== VWFA domain-containing protein (CACHD1) in Gallus gallus ==

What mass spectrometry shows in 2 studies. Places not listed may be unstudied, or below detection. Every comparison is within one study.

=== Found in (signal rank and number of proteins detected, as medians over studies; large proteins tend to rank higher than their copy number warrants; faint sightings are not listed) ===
- brain  #4400 of 6300 (1 study)

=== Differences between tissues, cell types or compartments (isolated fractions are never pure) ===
- Gallus gallus embryo cells; migrasomes (collagen) vs cell body: 3.3× higher (n=3)
- Gallus gallus embryo cells; migrasomes (trypsin) vs cell body: 2.4× higher (n=2)